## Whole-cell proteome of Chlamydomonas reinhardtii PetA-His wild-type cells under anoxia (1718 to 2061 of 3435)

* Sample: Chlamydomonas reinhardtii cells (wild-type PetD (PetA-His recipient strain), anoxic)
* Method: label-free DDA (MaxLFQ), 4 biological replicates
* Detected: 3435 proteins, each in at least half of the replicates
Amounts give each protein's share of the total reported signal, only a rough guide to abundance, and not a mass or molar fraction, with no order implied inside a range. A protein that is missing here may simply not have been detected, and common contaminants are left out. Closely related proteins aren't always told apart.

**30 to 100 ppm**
Gene	Name
CCS1	Cytochrome c biogenesis protein CCS1, chloroplastic
CHLRE_01g000850v5	CPLD38 Conserved in the Plant Lineage and Diatoms aka Cre01.g000850_4532.1
CHLRE_01g001550v5	TIF3 Predicted translation initiation factor 3 aka CIF3 aka Cre01.g001550_4532.1
CHLRE_01g004000v5	__unknown protein__
CHLRE_01g010832v5	__unknown protein__ aka Cre01.g010832_4532.1
CHLRE_01g013600v5	__unknown protein__ aka Cre01.g013600_4532.1
CHLRE_01g015600v5	__unknown protein__ aka Cre01.g015600_4532.1
CHLRE_01g019500v5	__unknown protein__ aka Cre01.g019500_4532.1
CHLRE_01g020950v5	__unknown protein__ aka Cre01.g020950_4532.1
CHLRE_01g024150v5	__unknown protein__ aka Cre01.g024150_4532.1
CHLRE_01g024350v5	__unknown protein__ aka Cre01.g024350_4532.1
CHLRE_01g028101v5	__unknown protein__
CHLRE_01g028600v5	Short-chain dehydrogenase/reductase
CHLRE_01g029650v5	VPS35 Subunit of Retromer complex aka Cre01.g029650_4532.1
CHLRE_01g032700v5	GLK1 Glucokinase
CHLRE_01g034550v5	FAP109 EF-Hand Containing Flagellar Associated Protein 109 aka Cre01.g034550_4532.1
CHLRE_01g038600v5	Uncharacterized protein
CHLRE_01g038650v5	SRS2 Serine/arginine-rich pre-mRNA splicing factor aka Cre01.g038650_4532.1
CHLRE_01g042550v5	__unknown protein__ aka Cre01.g042550_4532.1 aka Cre01.g042550_4532.2
CHLRE_01g043450v5	__unknown protein__ aka Cre01.g043450_4532.1
CHLRE_01g049900v5	__unknown protein__ aka Cre01.g049900_4532.2
CHLRE_01g050850v5	PKL1 Protein Phosphatase 1 beta
CHLRE_01g053000v5	GPD2 Glycerol-3-phosphate dehydrogenase/dihydroxyacetone-3-phosphate reductase aka Cre01.g053000_4532.1
CHLRE_01g063997v5	__unknown protein__ aka Cre01.g063997_4532.1
CHLRE_02g073850v5	CGL54 Conserved in the Green Lineage aka LPA19 aka Cre02.g073850_4532.1
CHLRE_02g075900v5	Serine/threonine protein kinase
CHLRE_02g076300v5	UROD2 Uroporphyrinogen-III decarboxylase
CHLRE_02g080350v5	__unknown protein__ aka Cre02.g080350_4532.1 aka Cre02.g080350_4532.2
CHLRE_02g087600v5	SNF2-related DNA/RNA helicase aka Cre02.g087600_4532.1
CHLRE_02g088700v5	__unknown protein__ aka Cre02.g088700_4532.1
CHLRE_02g090650v5	SEC20 Qb-SNARE protein, Sec20-family
CHLRE_02g091900v5	FAP301 Flagellar Associated Protein 301 aka Cre02.g091900_4532.1
CHLRE_02g101850v5	N-acetyltransferase aka Cre02.g101850_4532.1
CHLRE_02g101950v5	tRNA (uracil-5)-methyltransferase aka TMU2 aka Cre02.g101950_4532.1
CHLRE_02g113600v5	__unknown protein__ aka Cre02.g113600_4532.1
CHLRE_02g142650v5	__unknown protein__
CHLRE_02g143567v5	__unknown protein__ aka Cre02.g143567_4532.1
CHLRE_02g143667v5	PLPA9 Plastid lipid associated protein aka Cre32.g802203_4532.1 aka Cre15.g801860_4532.1 aka Cre02.g143667_4532.1
CHLRE_02g144850v5	CGLD26 Conserved in the Green Lineage and Diatoms
CHLRE_02g146250v5	NFS1 Cysteine desulfurase aka NIFS1 aka Cre02.g146250_4532.5
CHLRE_03g143967v5	__unknown protein__ aka Cre03.g143967_4532.1
CHLRE_03g144564v5	MMP13 Matrix metalloproteinase aka Cre03.g144564_4532.1
CHLRE_03g146487v5	Exportin 1 related protein aka XPO1 aka Cre03.g146487_4532.1
CHLRE_03g155250v5	__unknown protein__ aka Cre03.g155250_4532.1
CHLRE_03g155300v5	PHC29 Pherophorin-chlamydomonas homolog 29 aka Cre03.g155300_4532.1 aka Cre03.g155300_4532.2
CHLRE_03g155750v5	PHC65 Pherophorin-chlamydomonas homolog 65
CHLRE_03g158950v5	__unknown protein__ aka Cre03.g158950_4532.1
CHLRE_03g164000v5	ANR1 Anaerobiosis-Related protein 1 aka Cre03.g164000_4532.2 aka Cre03.g164000_4532.3
CHLRE_03g165000v5	LPA1 Translation elongation factor EFG/EF2, LepA-related aka EFG10 aka Cre03.g165000_4532.2
CHLRE_03g168150v5	__unknown protein__
CHLRE_03g169150v5	__unknown protein__
CHLRE_03g171950v5	PEPC2 Phosphoenolpyruvate carboxylase aka Cre03.g171950_4532.1
CHLRE_03g172500v5	PTOX2 Plastid terminal oxidase aka Cre03.g172500_4532.1
CHLRE_03g175250v5	SQS1 Squalene synthase aka Cre03.g175250_4532.1 aka Cre03.g175250.t2.1
CHLRE_03g175750v5	__unknown protein__
CHLRE_03g176651v5	MYSM1 Histone H2A deubiquitinase
CHLRE_03g177500v5	__unknown protein__ aka Cre03.g177500_4532.2
CHLRE_03g177900v5	TOB38 subunit of 38 kDa of the the TOB complex aka MTX1 aka Cre03.g177900_4532.1
CHLRE_03g180800v5	HDA16 Histone deacetylase aka Cre03.g180800_4532.1
CHLRE_03g181250v5	CGLD13 conserved protein related to nucleoside diphosphate sugar epimerase aka Cre03.g181250_4532.1
CHLRE_03g182800v5	AGT2 Alanine-glyoxylate transaminase aka Cre03.g182800_4532.2
CHLRE_03g182900v5	__unknown protein__ aka Cre03.g182900_4532.1
CHLRE_03g183900v5	__unknown protein__ aka Cre03.g183900_4532.1
CHLRE_03g185600v5	OGD3 Dihydrolipoamide succinyltransferase
CHLRE_03g192350v5	__unknown protein__ aka Cre03.g192350_4532.5 aka Cre03.g192350_4532.2 aka Cre03.g192350_4532.3 aka Cre03.g192350_4532.4
CHLRE_03g192850v5	__unknown protein__
CHLRE_03g196550v5	Found in Chlamydomonas, Volvox and Micromonas but not strongly conserved elsewhere
CHLRE_03g197000v5	__unknown protein__ aka POB8 aka Cre03.g197000_4532.1
CHLRE_03g199150v5	NAD dependent epimerase/dehydratase aka Cre03.g199150_4532.1
CHLRE_03g200700v5	FAP166 Flagellar Associated Protein 166
CHLRE_03g202900v5	__unknown protein__ aka Cre03.g202900_4532.1
CHLRE_03g204650v5	NUOB4 NADH:ubiquinone oxidoreductase 13 kDa subunit aka Cre03.g204650_4532.1
CHLRE_03g207713v5	ISA3 Isoamylase, starch debranching enzyme
CHLRE_03g207825v5	__unknown protein__
CHLRE_04g213985v5	__unknown protein__ aka Cre04.g213985_4532.1
CHLRE_04g216600v5	RPT6 26S proteasome regulatory subunit aka Cre04.g216600_4532.1
CHLRE_04g217910v5	__unknown protein__ aka Cre04.g217910_4532.1
CHLRE_04g217933v5	__unknown protein__ aka Cre04.g217933_4532.1
CHLRE_04g217955v5	Putative phosphoserine phosphatase
CHLRE_04g219250v5	IFT52 Intraflagellar transport protein 52 aka Cre04.g219250_4532.1 aka Cre04.g219250_4532.2
CHLRE_04g221250v5	__unknown protein__ aka Cre04.g221250_4532.1
CHLRE_04g222950v5	SUR2 Surfeit 2-like protein aka Cre04.g222950_4532.1
CHLRE_04g225400v5	__unknown protein__ aka Cre04.g225400_4532.1
CHLRE_04g228350v5	DLA4 Dihydrolipoamide acetyltransferase aka Cre04.g228350_4532.1
CHLRE_05g232002v5	acyl-CoA oxidase/dehydrogenase superfamily protein
CHLRE_05g237000v5	MAP1D Methionine aminopeptidase aka Cre05.g237000_4532.1
CHLRE_05g238687v5	PHC35 Pherophorin-chlamydomonas homolog 35
CHLRE_05g241450v5	FTSY Chloroplast SRP Receptor aka FTSY1 aka Cre05.g241450_4532.1 aka Cre05.g241450_4532.2 aka Cre05.g241450_4532.3
CHLRE_05g241650v5	__unknown protein__ aka Cre05.g241650_4532.1
CHLRE_05g244050v5	Chlamydomonas specific protein
CHLRE_05g248600v5	PCC1 putative copper chaperone aka Cre05.g248600_4532.1
CHLRE_06g251650v5	PTC1 Low-affinity phosphate transporter
CHLRE_06g252850v5	__unknown protein__
CHLRE_06g257300v5	__unknown protein__ aka Cre06.g257300_4532.1
CHLRE_06g257850v5	Phosphoprotein phosphatase 2C-related
CHLRE_06g259800v5	CWC22 Cwc22 pre-mRNA splicing factor
CHLRE_06g261700v5	__unknown protein__ aka Cre06.g261700_4532.1
CHLRE_06g261900v5	FAP71 Flagellar Associated Protein 71 aka Cre06.g261900_4532.1
CHLRE_06g264050v5	__unknown protein__
CHLRE_06g267500v5	__unknown protein__
CHLRE_06g268750v5	MME1 Malate dehydrogenase, decarboxylating aka Cre06.g268750_4532.3 aka Cre06.g268750_4532.2
CHLRE_06g268800v5	IFT139 Intraflagellar transport protein 139 aka Cre06.g268800_4532.1
CHLRE_06g277050v5	__unknown protein__ aka Cre06.g277050_4532.1
CHLRE_06g278117v5	CPLD7 Conserved in the Plant Lineage and Diatoms
CHLRE_06g278169v5	__unknown protein__ aka Cre06.g278169_4532.1
CHLRE_06g278194v5	FAP236 Flagellar Associated Protein 236 aka Cre06.g278194_4532.1
CHLRE_06g278236v5	Putative ubiquinone / menaquinone biosynthesis methyltransferase
CHLRE_06g278350v5	AGD1 Arogenate/prephenate dehydrogenase aka Cre06.g278350_4532.1
CHLRE_06g279250v5	PYM1 Partner of Y14/RBM8A-MAGOH aka Cre06.g279250_4532.1
CHLRE_06g279750v5	MAP1A Methionine aminopeptidase aka Cre06.g279750_4532.1
CHLRE_06g282900v5	__unknown protein__ aka Cre06.g282900_4532.1
CHLRE_06g285150v5	APX2 putative L-ascorbate peroxidase aka Cre06.g285150_4532.1
CHLRE_06g288500v5	RRA2 Arabinosyl transferase on mono-arabinosylated hydroxyproline aka Cre06.g288500_4532.1 aka Cre06.g288500_4532.2
CHLRE_06g290350v5	__unknown protein__
CHLRE_06g293700v5	MRPL7 Mitochondrial ribosomal protein L7/L12 aka Cre06.g293700_4532.1
CHLRE_06g294450v5	Aldo/keto reductase aka Cre06.g294450_4532.1
CHLRE_06g296400v5	__unknown protein__ aka Cre06.g296400_4532.1
CHLRE_06g300750v5	__unknown protein__ aka Cre06.g300750_4532.1
CHLRE_06g302700v5	__unknown protein__
CHLRE_06g303700v5	__unknown protein__
CHLRE_06g304800v5	__unknown protein__ aka Cre06.g304800_4532.1
CHLRE_06g306700v5	__unknown protein__
CHLRE_06g308350v5	Serine/threonine protein phosphatase 6 homolog, metallophosphoesterase
CHLRE_06g311850v5	HAD1 Halo-acid dehalogenase-like hydrolase
CHLRE_07g312300v5	__unknown protein__ aka LFO1 aka Cre07.g312300_4532.1
CHLRE_07g313500v5	__unknown protein__ aka NUP214 aka Cre07.g313500_4532.1
CHLRE_07g315150v5	RBD1 rubredoxin aka Cre07.g315150_4532.1
CHLRE_07g315550v5	__unknown protein__ aka Cre07.g315550_4532.1
CHLRE_07g320600v5	__unknown protein__
CHLRE_07g320950v5	__unknown protein__ aka Cre07.g320950_4532.1
CHLRE_07g325712v5	__unknown protein__ aka Cre07.g325712_4532.1
CHLRE_07g326250v5	__unknown protein__ aka Cre07.g326250_4532.1
CHLRE_07g329000v5	CPLD47 conserved expressed membrane protein
CHLRE_07g329650v5	__unknown protein__
CHLRE_07g330100v5	GTR25 Oligsaccharyl transferase STT3 subunit aka STT3B aka Cre07.g330100_4532.1
CHLRE_07g330750v5	PHC43 Pherophorin-chlamydomonas homolog 43
CHLRE_07g332450v5	__unknown protein__ aka Cre07.g332450_4532.1
CHLRE_07g333950v5	VPS45 SM/Sec1-family protein
CHLRE_07g335300v5	KAS2 3-ketoacyl-ACP-synthase aka Cre07.g335300_4532.1
CHLRE_07g336850v5	__unknown protein__
CHLRE_07g340900v5	__unknown protein__ aka Cre07.g340900_4532.1 aka Cre07.g340900_4532.2 aka Cre07.g340900_4532.3
CHLRE_07g342200v5	IFT70 Intraflagellar Transport Protein 70 aka Cre07.g342200_4532.1
CHLRE_07g342350v5	PDE14 3',5'-cyclic-nucleotide phosphodiesterase aka Cre07.g342350_4532.1 aka Cre07.g342350_4532.4 aka Cre07.g342350_4532.2 aka Cre07.g342350_4532.3
CHLRE_07g342800v5	CGL16 Conserved in the Green Lineage aka Cre07.g342800_4532.1
CHLRE_07g344350v5	TPP1 Chloroplast thylakoid processing peptidase
CHLRE_07g344900v5	__unknown protein__ aka Cre07.g344900_4532.1 aka Cre07.g344900.t2.1 aka Cre07.g344900_4532.2
CHLRE_07g348250v5	__unknown protein__ aka Cre07.g348250_4532.1
CHLRE_07g350400v5	PIN3 Peptidyl-prolyl cis-trans isomerase, parvulin-type
CHLRE_07g351000v5	Protein with WW and FF domains
CHLRE_07g353550v5	SUI1B Translation initiation factor SUI1 family protein aka Cre07.g353550_4532.1
CHLRE_07g356850v5	__unknown protein__ aka Cre07.g356850_4532.1 aka Cre07.g356850_4532.2
CHLRE_08g364700v5	__unknown protein__ aka Cre08.g364700_4532.1 aka Cre08.g364700_4532.4
CHLRE_08g367550v5	FAP291 Flagellar Associated Protein 291 aka Cre08.g367550_4532.1
CHLRE_08g372800v5	Nuclear pre-mRNA splicing factor involved in polyadenylation, CPSF family aka Cre08.g372800_4532.1
CHLRE_08g372850v5	__unknown protein__ aka Cre08.g372850_4532.1
CHLRE_08g375050v5	FAP86 Flagellar Associated Protein 86 aka Cre08.g375050_4532.1
CHLRE_08g377350v5	FAP180 Flagellar Associated Protein 180
CHLRE_08g381702v5	__unknown protein__
CHLRE_08g381800v5	__unknown protein__ aka Cre08.g381800_4532.1 aka Cre08.g381800_4532.2
CHLRE_09g386700v5	KIN13-1 Kinesin motor protein aka KIN13A aka Cre09.g386700_4532.1
CHLRE_09g387000v5	CGL34 Conserved in the Green Lineage aka Cre09.g387000_4532.1
CHLRE_09g387393v5	__unknown protein__ aka Cre09.g387393_4532.1
CHLRE_09g388750v5	TEF21 Phosphoinositide phosphatase aka Cre09.g388750_4532.1 aka Cre09.g388750_4532.4 aka Cre09.g388750_4532.3 aka Cre09.g388750_4532.2
CHLRE_09g391652v5	__unknown protein__
CHLRE_09g391838v5	__unknown protein__ aka Cre09.g391838_4532.1 aka Cre09.g391838_4532.2 aka Cre09.g391838_4532.3
CHLRE_09g391949v5	__unknown protein__ aka Cre09.g391949_4532.1
CHLRE_09g392430v5	__unknown protein__ aka Cre09.g392430_4532.1
CHLRE_09g393136v5	__unknown protein__ aka Cre09.g393136_4532.1
CHLRE_09g393700v5	MMP3 Matrix metalloproteinase aka Cre09.g393700_4532.1
CHLRE_09g393900v5	GCH2 Putative GTP cyclohydrolase
CHLRE_09g394917v5	__unknown protein__
CHLRE_09g395650v5	__unknown protein__ aka Cre09.g395650_4532.1
CHLRE_09g395880v5	__unknown protein__
CHLRE_09g396326v5	__unknown protein__ aka Cre09.g396326_4532.1
CHLRE_09g397900v5	__unknown protein__ aka Cre09.g397900_4532.1 aka Cre09.g397900_4532.2
CHLRE_09g403219v5	RPB5 DNA-directed RNA polymerase II, 23 kDa polypeptide aka Cre09.g403219_4532.1
CHLRE_09g405400v5	PFP3 Prefoldin molecular chaperone, subunit 1-related protein aka Cre09.g405400_4532.1
CHLRE_09g408851v5	__unknown protein__
CHLRE_09g409500v5	__unknown protein__ aka RPP25 aka Cre09.g409500_4532.1
CHLRE_09g411300v5	__unknown protein__
CHLRE_09g414850v5	__unknown protein__
CHLRE_10g418950v5	KIN10-2 Kinesin motor protein aka KIN10B aka Cre10.g418950_4532.1
CHLRE_10g422000v5	tRNA (guanine-N2)-methyltransferase aka Cre10.g422000_4532.1
CHLRE_10g439550v5	__unknown protein__ aka Cre10.g439550_4532.1
CHLRE_10g444500v5	__unknown protein__ aka Cre10.g444500_4532.1
CHLRE_10g445600v5	__unknown protein__ aka Cre10.g445600_4532.1
CHLRE_10g461950v5	PBE1 20S proteasome beta subunit E, type beta 5 aka Cre10.g461950_4532.1
CHLRE_10g466450v5	__unknown protein__ aka Cre10.g466450_4532.1
CHLRE_11g467699v5	SEC1 Vesicle trafficking protein Sec1
CHLRE_11g467712v5	__unknown protein__
CHLRE_11g467785v5	__unknown protein__
CHLRE_11g475900v5	__unknown protein__ aka Cre11.g475900_4532.1
CHLRE_11g476351v5	__unknown protein__ aka Cre16.g673850_4532.1 aka Cre16.g673850.t1.1
CHLRE_11g478700v5	FKB15-4 Peptidyl-prolyl cis-trans isomerase, FKBP-type aka FKB15D aka Cre11.g478700_4532.1
CHLRE_11g481600v5	GAS28 Hydroxyproline-rich glycoprotein, stress-induced aka Cre11.g481600_4532.1 aka Cre11.g481600_4532.2
CHLRE_12g483650v5	__unknown protein__ aka STL1 aka Cre12.g483650_4532.3 aka Cre12.g483650_4532.4
CHLRE_12g485150v5	GAP1 Glyceraldehyde 3-phosphate dehydrogenase aka GAPC1 aka Cre12.g485150_4532.1
CHLRE_12g487700v5	__unknown protein__ aka Cre12.g487700_4532.2 aka Cre12.g487700_4532.4
CHLRE_12g490850v5	__unknown protein__ aka Cre12.g490850_4532.1
CHLRE_12g497900v5	__unknown protein__
CHLRE_12g499350v5	EFH7 EF-hand Calcium binding protein aka Cre12.g499350_4532.1
CHLRE_12g501050v5	ALD6 Aldehyde/histidinol dehydrogenase
CHLRE_12g501100v5	tRNA (uracil-5-)-methyltransferase aka TMU3 aka Cre12.g501100_4532.1
CHLRE_12g502200v5	__unknown protein__ aka Cre12.g502200_4532.1
CHLRE_12g504950v5	UOX1 Urate oxidase II aka Cre12.g504950_4532.2
CHLRE_12g505650v5	__unknown protein__ aka Cre12.g505650_4532.1 aka Cre12.g505650_4532.2 aka Cre12.g505650_4532.3
CHLRE_12g508050v5	__unknown protein__
CHLRE_12g508200v5	__unknown protein__ aka Cre12.g508200_4532.1
CHLRE_12g511100v5	__unknown protein__ aka Cre12.g511100_4532.1
CHLRE_12g517000v5	MAPKKK7 Mitogen-Activated Protein Kinase Kinase Kinase
CHLRE_12g518650v5	BSD1 3-beta hydroxysteroid dehydrogenase aka Cre12.g518650_4532.1 aka Cre12.g518650_4532.2
CHLRE_12g522800v5	__unknown protein__
CHLRE_12g526750v5	RBM8A Exon Junction Complex component aka Cre12.g526750_4532.1
CHLRE_12g528900v5	RBG1 60S ribosome subunit biogenesis protein aka Cre12.g528900_4532.1
CHLRE_12g530850v5	__unknown protein__ aka Cre12.g530850_4532.1
CHLRE_12g533800v5	CYN22 Cyclophilin aka Cre12.g533800_4532.1
CHLRE_12g534250v5	__unknown protein__ aka Cre12.g534250_4532.1
CHLRE_12g537000v5	__unknown protein__ aka Cre12.g537000_4532.1
CHLRE_12g541600v5	__unknown protein__ aka Cre12.g541600_4532.1
CHLRE_12g541777v5	CGL95 SET domain-containing protein
CHLRE_12g541800v5	__unknown protein__ aka Cre12.g541800_4532.1
CHLRE_12g542850v5	ARD1 Aci-reductone dioxygenase aka Cre12.g542850_4532.1
CHLRE_12g543100v5	__unknown protein__ aka Cre12.g543100_4532.2
CHLRE_12g545101v5	XDH1 Xanthine dehydrogenase/oxidase aka Cre12.g545101_4532.1
CHLRE_12g546700v5	__unknown protein__ aka Cre12.g546700_4532.1
CHLRE_12g548000v5	__unknown protein__ aka Cre12.g548000_4532.1
CHLRE_12g549100v5	UAF3 splicing factor U2AF 65 kDa subunit
CHLRE_12g549700v5	__unknown protein__ aka Cre12.g549700_4532.1
CHLRE_12g550700v5	__unknown protein__ aka Cre12.g550700_4532.1
CHLRE_12g550750v5	__unknown protein__ aka SDHAF2 aka Cre12.g550750_4532.1
CHLRE_12g551950v5	CGL38 Conserved in the Green Lineage aka LTD1 aka Cre12.g551950_4532.1
CHLRE_12g558450v5	SPD1 Spermidine synthase
CHLRE_12g559450v5	__unknown protein__
CHLRE_13g562501v5	SELD Selenophosphate synthetase aka SELD1 aka Cre13.g562501_4532.1
CHLRE_13g563150v5	Uncharacterized protein
CHLRE_13g564400v5	FAP161 Flagellar Associated Protein 161 aka Cre13.g564400_4532.1
CHLRE_13g566450v5	ROC104 Rhythm of Chloroplast 104 aka Cre13.g566450_4532.1
CHLRE_13g571150v5	NUOP1 NADH:ubiquinone oxidoreductase 10 kDa subunit aka Cre13.g571150_4532.1
CHLRE_13g575900v5	SERRATE/Ars2 C-terminal domain-containing protein
CHLRE_13g577500v5	VTI1 Endosomal Qb-SNARE, Vti1-family (Qb.III.b) aka Cre13.g577500_4532.1
CHLRE_13g578100v5	__unknown protein__ aka NUP205 aka Cre13.g578100_4532.1
CHLRE_13g579550v5	CGL27 Conserved in the Green Lineage aka Cre13.g579550_4532.1
CHLRE_13g581450v5	RPN7 26S proteasome regulatory subunit aka Cre13.g581450_4532.1
CHLRE_13g584250v5	__unknown protein__ aka Cre13.g584250_4532.1
CHLRE_13g584850v5	__unknown protein__ aka Cre13.g584850_4532.1
CHLRE_13g586050v5	__unknown protein__
CHLRE_13g592450v5	COPE1 Epsilon subunit of COP-I complex aka Cre13.g592450_4532.1
CHLRE_13g603000v5	PDEase domain-containing protein
CHLRE_13g603500v5	__unknown protein__ aka Cre13.g603500_4532.3
CHLRE_13g603550v5	__unknown protein__ aka Cre13.g603550_4532.1
CHLRE_13g606050v5	TSY1 Tyrosyl-tRNA synthetase aka Cre13.g606050_4532.1
CHLRE_13g607300v5	FAP352 Flagellar Associated Protein 352 aka Cre13.g607300_4532.1
CHLRE_14g611300v5	COP3 Chlamoypsin 3
CHLRE_14g611950v5	__unknown protein__ aka Cre14.g611950_4532.1 aka Cre14.g611950_4532.2
CHLRE_14g612700v5	DRC7 Nexin-dynein regulatory complex 7 aka Cre14.g612700_4532.1
CHLRE_14g614600v5	__unknown protein__ aka Cre14.g614600_4532.2
CHLRE_14g614850v5	FAP33 Flagellar Associated Protein 33 aka Cre14.g614850_4532.2
CHLRE_14g617700v5	PDE2 3',5'-cyclic-nucleotide phosphodiesterase
CHLRE_14g618950v5	__unknown protein__ aka Cre14.g618950_4532.1
CHLRE_14g621000v5	Pre-mRNA splicing factor aka Cre14.g621000_4532.1
CHLRE_14g624350v5	VTE6 Tocopherol O-methyltransferase aka Cre14.g624350_4532.1
CHLRE_14g625450v5	VTE3 MPBQ/MSBQ methyltransferase, chloroplastic aka Cre14.g625450_4532.1
CHLRE_14g626200v5	PFH7 Prolyl 4-hydroxylase 7
CHLRE_14g627576v5	DHC7 Axonemal Dynein Heavy Chain 7 aka Cre14.g627576_4532.1
CHLRE_14g630400v5	__unknown protein__
CHLRE_14g631600v5	__unknown protein__
CHLRE_15g637761v5	__unknown protein__
CHLRE_15g640250v5	__unknown protein__
CHLRE_16g650800v5	TIM13 Mitochondrial inner membrane translocase subunit aka Cre16.g650800_4532.1
CHLRE_16g653700v5	__unknown protein__
CHLRE_16g662150v5	CCB1 conserved protein required for cyt b6 assembly aka Cre16.g662150_4532.1
CHLRE_16g662300v5	SMP8 U6 snRNA-associated Sm-like small nuclear riboprotein LSm3 aka Cre16.g662300_4532.1
CHLRE_16g664000v5	HLM25 Histone-lysine N-methyltransferase
CHLRE_16g665400v5	SMP9 Small nuclear ribonucleoprotein SmD1 aka Cre16.g665400_4532.1
CHLRE_16g666334v5	RFS1 putative raffinose synthase aka Cre16.g666334_4532.1
CHLRE_16g666550v5	SOUL3 SOUL heme-binding protein
CHLRE_16g673550v5	CGLD36 5-methyl thioribose kinase-related protein
CHLRE_16g673617v5	PRF1 Peptide chain release factor
CHLRE_16g676600v5	__unknown protein__
CHLRE_16g676650v5	AP1G1 Gamma1-Adaptin aka Cre16.g676650_4532.1
CHLRE_16g678851v5	PSBP2 PsbP-like protein of thylakoid lumen aka Cre16.g678851_4532.1
CHLRE_16g680454v5	__unknown protein__ aka Cre16.g680454_4532.1
CHLRE_16g680944v5	__unknown protein__ aka Cre16.g680944_4532.1 aka Cre16.g680944_4532.2
CHLRE_16g681850v5	__unknown protein__
CHLRE_16g682900v5	CLPR2 inactive subunit of chloroplast ClpP complex aka Cre16.g682900_4532.1
CHLRE_16g683350v5	TEH6 Acyl-CoA thioesterase-like protein
CHLRE_16g683750v5	CGL67 Mpv17/PMP22 family protein with unknown function aka Cre16.g683750_4532.1
CHLRE_16g684150v5	__unknown protein__ aka Cre16.g684150_4532.1
CHLRE_16g685400v5	Short-chain dehydrogenase/reductase aka Cre16.g685400_4532.1
CHLRE_16g685573v5	FAP214 Flagellar Associated Protein 214 aka Cre16.g685573_4532.1
CHLRE_16g687966v5	FAP5 Flagellar Associated Protein 5 aka Cre16.g687966_4532.1
CHLRE_16g688550v5	GSTS1 Glutathione S-transferase aka Cre16.g688550_4532.1
CHLRE_16g689050v5	Acyl-CoA oxidase/dehydrogenase aka ACX1 aka Cre16.g689050_4532.1
CHLRE_16g689311v5	__unknown protein__ aka Cre16.g689311_4532.1
CHLRE_16g691552v5	NDA1 Type-II NADH dehydrogenase aka Cre16.g691552_4532.2
CHLRE_17g696350v5	__unknown protein__ aka Cre17.g696350_4532.1 aka Cre17.g696350_4532.2
CHLRE_17g696700v5	PHC22 Pherophorin-chlamydomonas homolog 22
CHLRE_17g702200v5	Uncharacterized protein
CHLRE_17g703850v5	DCC1 Outer Arm Dynein Docking Complex 1 aka Cre17.g703850_4532.1 aka Cre17.g703850_4532.2
CHLRE_17g708800v5	GSH2 Glutathione synthetase
CHLRE_17g709850v5	ACK2 Acetate kinase aka Cre17.g709850_4532.1
CHLRE_17g711650v5	NUDC1 Nuclear distribution/movement family protein aka Cre17.g711650_4532.1
CHLRE_17g715300v5	PKD2 Polycystin-2 aka Cre17.g715300_4532.1
CHLRE_17g715350v5	__unknown protein__ aka Cre17.g715350_4532.1
CHLRE_17g716400v5	__unknown protein__ aka Cre17.g716400_4532.2 aka Cre17.g716400_4532.3
CHLRE_17g717100v5	__unknown protein__ aka Cre17.g717100_4532.1 aka Cre17.g717100.t2.1 aka Cre17.g717100_4532.2
CHLRE_17g717800v5	__unknown protein__ aka NUP93 aka Cre17.g717800_4532.1
CHLRE_17g722800v5	MPPA1 Mitochondrial processing peptidase alpha subunit aka Cre17.g722800_4532.1
CHLRE_17g723550v5	CPLD4 Putative Inositol-phosphate phosphatase aka Cre17.g723550_4532.1
CHLRE_17g726050v5	Similar to Ubiquitin-Specific Protease
CHLRE_17g729250v5	UPF2 Putative UPF2 regulator of nonsense transcripts
CHLRE_17g729450v5	CLV2 Voltage-gated chloride channel
CHLRE_17g730250v5	Proteasome-interacting thioredoxin aka PIT1 aka Cre17.g730250_4532.1
CHLRE_17g738050v5	AGG4 Aggregation 4
CHLRE_17g738200v5	__unknown protein__
CHLRE_17g745697v5	__unknown protein__ aka Cre17.g745697_4532.1
CHLRE_18g749947v5	FAP21 Coiled-Coil Flagellar Associated Protein 21
CHLRE_19g750847v5	__unknown protein__
CHLRE_19g751197v5	__unknown protein__ aka Cre19.g751197_4532.1
Cre01.g065822.t1.1	IFT122 Intraflagellar Transport Protein aka Cre01.g065822_4532.1
Cre02.g095092.t1.1	PSY1 Phytoene synthase aka Cre02.g095092_4532.1
Cre02.g800236_4532.1	__unknown protein__
Cre03.g189750_4532.1	TIM8 Translocase inner membrane subunit 8
Cre06.g251600.t1.2	EIF5B2 Eukaryotic translation initiation factor 5 aka Cre06.g251600_4532.1
Cre06.g252000.t1.2	LZTFL1 Leucine Zipper Transcription Factor Like 1
Cre06.g254150.t1.2	UTP1 Nucleolar protein, component of the U3 processome
Cre07.g324200.t1.2	BTA1 Diacylglyceryl-N,N,N-trimethylhomoserine synthesis protein aka Cre07.g324200_4532.1 aka Cre07.g324200_4532.2
Cre07.g342150.t1.2	HEMA1 Glutamyl-tRNA reductase aka GLTR1 aka Cre07.g342150_4532.1 aka Cre07.g342150_4532.3 aka Cre07.g342150_4532.2
Cre08.g800885_4532.1	__unknown protein__
Cre10.g449250.t1.2	KAP1 Kinesin II Associated Protein 1 aka Cre10.g449250_4532.1
Cre12.g801343_4532.1	__unknown protein__
Cre13.g572700.t1.2	IFT144 Intraflagellar transport protein 144 aka Cre13.g572700_4532.1
Cre14.g801644_4532.1	__unknown protein__
Cre15.g801795_4532.1	__unknown protein__
CreCp.g802305_4532.1	rpoB2 RNA polymerase beta subunit II
CreCp.g802311_4532.1	rpoC2 RNA polymerase beta'' chain
D1BLIC	Cytoplasmic dynein 2 light intermediate chain 1
IFT172	Intraflagellar transport protein 172
IFT25	Intraflagellar transport protein 25
IFT57	Intraflagellar transport protein 57
Ppc1	Phosphoenolpyruvate carboxylase 1
Q39618	SF-assemblin
RSP4	Flagellar radial spoke protein 4
RSP6	Flagellar radial spoke protein 6